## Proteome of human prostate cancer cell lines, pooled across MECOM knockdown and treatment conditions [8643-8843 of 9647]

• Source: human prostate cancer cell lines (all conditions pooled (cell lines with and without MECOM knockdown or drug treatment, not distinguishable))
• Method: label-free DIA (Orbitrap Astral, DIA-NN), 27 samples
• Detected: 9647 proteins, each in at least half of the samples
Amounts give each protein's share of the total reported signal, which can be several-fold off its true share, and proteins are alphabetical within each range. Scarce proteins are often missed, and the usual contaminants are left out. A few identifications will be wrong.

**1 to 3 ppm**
ABAT (4-aminobutyrate aminotransferase, mitochondrial); ABHD14A (Protein ABHD14A); ABHD2 (Monoacylglycerol lipase ABHD2); ACSS1 (Acetyl-coenzyme A synthetase 2-like, mitochondrial); ACTL10 (Actin-like protein 10); ACVR1B (Activin receptor type-1B); ANGEL1 (Protein angel homolog 1); ARHGAP33 (Rho GTPase-activating protein 33); ARHGAP44 (Rho GTPase-activating protein 44); ARL10 (ADP-ribosylation factor-like protein 10); ATF6B (Cyclic AMP-dependent transcription factor ATF-6 beta); ATF7IP2 (Activating transcription factor 7-interacting protein 2); ATG10 (Ubiquitin-like-conjugating enzyme ATG10); AUTS2 (Autism susceptibility gene 2 protein); BCL3 (B-cell lymphoma 3 protein); BMPR1A (Bone morphogenetic protein receptor type-1A); BTN3A3 (Butyrophilin subfamily 3 member A3); C1GALT1C1 (C1GALT1-specific chaperone 1); C2CD4C (C2 calcium-dependent domain-containing protein 4C).
C6orf136 (Uncharacterized protein C6orf136); CA3 (Carbonic anhydrase 3); CAMK4 (Calcium/calmodulin-dependent protein kinase type IV); CBY1 (Protein chibby homolog 1); CCDC149 (Coiled-coil domain-containing protein 149); CDR2 (Cerebellar degeneration-related protein 2); CEBPA (CCAAT/enhancer-binding protein alpha); CEBPD (CCAAT/enhancer-binding protein delta); CEP68 (Centrosomal protein of 68 kDa); CEP72 (Centrosomal protein of 72 kDa); CEP89 (Centrosomal protein of 89 kDa); CFAP91 (Cilia- and flagella-associated protein 91); CHST10 (Carbohydrate sulfotransferase 10); CHST3 (Carbohydrate sulfotransferase 3); CLSTN3 (Calsyntenin-3); CNNM1 (Metal transporter CNNM1); CNTLN (Centlein); COLEC12 (Collectin-12); COP1 (E3 ubiquitin-protein ligase COP1).
CP (Ceruloplasmin); CPLANE1 (Ciliogenesis and planar polarity effector 1); CRACR2B (EF-hand calcium-binding domain-containing protein 4A); CRY1 (Cryptochrome-1); CSGALNACT2 (Chondroitin sulfate N-acetylgalactosaminyltransferase 2); DAPK2 (Death-associated protein kinase 2); DEPDC1B (DEP domain-containing protein 1B); DHRS3 (Short-chain dehydrogenase/reductase 3); DLX1 (Homeobox protein DLX-1); DMWD (Dystrophia myotonica WD repeat-containing protein); DNAJB5 (DnaJ homolog subfamily B member 5); DOCK10 (Dedicator of cytokinesis protein 10); DPF1 (Zinc finger protein neuro-d4); DUS4L (tRNA-dihydrouridine(20a/20b) synthase [NAD(P)+]-like); EIF1B (Eukaryotic translation initiation factor 1b); ENC1 (Ectoderm-neural cortex protein 1); EPB41L3 (Band 4.1-like protein 3); EXO1 (Exonuclease 1); FAM110A (Protein FAM110A).
FAM110B (Protein FAM110B); FAM216A (Protein FAM216A); FAM221A (Protein FAM221A); FAM53B (Protein FAM53B); FBXW8 (F-box/WD repeat-containing protein 8); FOXL2 (Forkhead box protein L2); FRY (Protein furry homolog); FSD1L (FSD1-like protein); FUNDC1 (FUN14 domain-containing protein 1); FURIN (Furin); GARRE1 (Granule associated Rac and RHOG effector protein 1); GLI3 (Transcriptional activator GLI3); GMCL1 (Germ cell-less protein-like 1); GREB1L (GREB1-like protein); GRIP1 (Glutamate receptor-interacting protein 1); GTF2IRD2B (General transcription factor II-I repeat domain-containing protein 2B); HOXA10 (Homeobox protein Hox-A10); ING2 (Inhibitor of growth protein 2); INPP1 (Inositol polyphosphate 1-phosphatase).
INSIG1 (Insulin-induced gene 1 protein); IPMK (Inositol polyphosphate multikinase); IPP (Actin-binding protein IPP); JARID2 (Protein Jumonji); KATNBL1 (KATNB1-like protein 1); LMF1 (Lipase maturation factor 1); LNX2 (Ligand of Numb protein X 2); LPIN2 (Phosphatidate phosphatase LPIN2); LTBP1 (Latent-transforming growth factor beta-binding protein 1); MAP3K21 (Mitogen-activated protein kinase kinase kinase 21); MCC (Colorectal mutant cancer protein); MCTS2 (Malignant T-cell-amplified sequence 2); MDM4 (Protein Mdm4); MECOM (Histone-lysine N-methyltransferase MECOM); MED31 (Mediator of RNA polymerase II transcription subunit 31); MFHAS1 (Malignant fibrous histiocytoma-amplified sequence 1); MIDN (Midnolin); MINDY1 (Ubiquitin carboxyl-terminal hydrolase MINDY-1); MIPOL1 (Mirror-image polydactyly gene 1 protein).
MKNK2 (MAP kinase-interacting serine/threonine-protein kinase 2); MPND (MPN domain-containing protein); MSANTD7 (Myb/SANT-like DNA-binding domain-containing protein 7); MSL3B (MSL complex subunit 3B); MTBP (Mdm2-binding protein); MTMR8 (Phosphatidylinositol-3,5-bisphosphate 3-phosphatase MTMR8); MTRFR (Mitochondrial translation release factor in rescue); MXI1 (Max-interacting protein 1); MYRIP (Rab effector MyRIP); N4BP3 (NEDD4-binding protein 3); NAIF1 (Nuclear apoptosis-inducing factor 1); NAT8L (N-acetylaspartate synthetase); NATD1 (Protein NATD1); NDUFA1 (NADH dehydrogenase [ubiquinone] 1 alpha subcomplex subunit 1); NEK2 (Serine/threonine-protein kinase Nek2); NELL2 (Protein kinase C-binding protein NELL2); NETO2 (Neuropilin and tolloid-like protein 2); NFATC4 (Nuclear factor of activated T-cells, cytoplasmic 4); NPHP3 (Nephrocystin-3).
NR1H2 (Oxysterols receptor LXR-beta); NRP1 (Neuropilin-1); PAOX (Peroxisomal N(1)-acetyl-spermine/spermidine oxidase); PDX1 (Pancreas/duodenum homeobox protein 1); PGGHG (Protein-glucosylgalactosylhydroxylysine glucosidase); PLCD1 (1-phosphatidylinositol 4,5-bisphosphate phosphodiesterase delta-1); PLD6 (Mitochondrial cardiolipin hydrolase); PLIN2 (Perilipin-2); PLK4 (Serine/threonine-protein kinase PLK4); PLXNA2 (Plexin-A2); PLXNB3 (Plexin-B3); PSMB9 (Proteasome subunit beta type-9); PTGER4 (Prostaglandin E2 receptor EP4 subtype); RANBP17 (Ran-binding protein 17); RASSF3 (Ras association domain-containing protein 3); RBM18 (Probable RNA-binding protein 18); RGPD1/RGPD2 (RANBP2-like and GRIP domain-containing protein 1); RIC1 (Guanine nucleotide exchange factor subunit RIC1); RIN1 (Ras and Rab interactor 1).
RNF141 (RING finger protein 141); RPS6KA6 (Ribosomal protein S6 kinase alpha-6); RRAGD (Ras-related GTP-binding protein D); RTL6 (Retrotransposon Gag-like protein 6); RTN4RL2 (Reticulon-4 receptor-like 2); RUBCN (Run domain Beclin-1-interacting and cysteine-rich domain-containing protein); SAMD8 (Sphingomyelin synthase-related protein 1); SEC61A2 (Protein transport protein Sec61 subunit alpha isoform 2); SEMA4D (Semaphorin-4D); SHB (SH2 domain-containing adapter protein B); SLC16A7 (Monocarboxylate transporter 2); SLC2A12 (Solute carrier family 2, facilitated glucose transporter member 12); SLC35B4 (Nucleotide sugar transporter SLC35B4); SLC45A4 (Solute carrier family 45 member 4); SLC9A7 (Sodium/hydrogen exchanger 7); SLF2 (SMC5-SMC6 complex localization factor protein 2); SLFN11 (Schlafen family member 11); SMPD3 (Sphingomyelin phosphodiesterase 3); SMYD2 (N-lysine methyltransferase SMYD2).
SNRNP25 (U11/U12 small nuclear ribonucleoprotein 25 kDa protein); SOWAHB (Ankyrin repeat domain-containing protein SOWAHB); SP4 (Transcription factor Sp4); SPPL3 (Signal peptide peptidase-like 3); SPRTN (DNA-dependent metalloprotease SPRTN); STRADB (STE20-related kinase adapter protein beta); TENM2 (Teneurin-2); TGFB1 (Transforming growth factor beta-1 proprotein); TGM2 (Protein-glutamine gamma-glutamyltransferase 2); TMC5 (Transmembrane channel-like protein 5); TMC7 (Transmembrane channel-like protein 7); TMEM164 (Transmembrane protein 164); TMEM98 (Transmembrane protein 98); TMTC4 (Protein O-mannosyl-transferase TMTC4); TNS1 (Tensin-1); TOMM5 (Mitochondrial import receptor subunit TOM5 homolog); TPGS2 (Tubulin polyglutamylase complex subunit 2); TPK1 (Thiamine pyrophosphokinase 1); TRAF3 (TNF receptor-associated factor 3).
TRAF3IP1 (TRAF3-interacting protein 1); TRIM23 (E3 ubiquitin-protein ligase TRIM23); UBXN11 (UBX domain-containing protein 11); UST (Uronyl 2-sulfotransferase); VWA1 (von Willebrand factor A domain-containing protein 1); ZBTB3 (Zinc finger and BTB domain-containing protein 3); ZCCHC24 (Zinc finger CCHC domain-containing protein 24); ZFP36 (mRNA decay activator protein ZFP36); ZFP90 (Zinc finger protein 90 homolog); ZIC5 (Zinc finger protein ZIC 5); ZMAT5 (Zinc finger matrin-type protein 5); ZNF107 (Zinc finger protein 107); ZNF16 (Zinc finger protein 16); ZNF174 (Zinc finger protein 174); ZNF331 (Zinc finger protein 331); ZNF354A (Zinc finger protein 354A); ZNF430 (Zinc finger protein 430); ZNF445 (Zinc finger protein 445); ZNF544 (Zinc finger protein 544).
ZNF562 (Zinc finger protein 562); ZNF608 (Zinc finger protein 608); ZNF623 (Zinc finger protein 623); ZNF653 (Zinc finger protein 653); ZNF689 (Zinc finger protein 689); ZNF692 (Zinc finger protein 692); ZNF709 (Zinc finger protein 709); ZNF76 (Zinc finger protein 76); ZNF764 (Zinc finger protein 764); ZNG1F/ZNG1C/ZNG1E (Zinc-regulated GTPase metalloprotein activator 1F); ZRANB3 (DNA annealing helicase and endonuclease ZRANB3).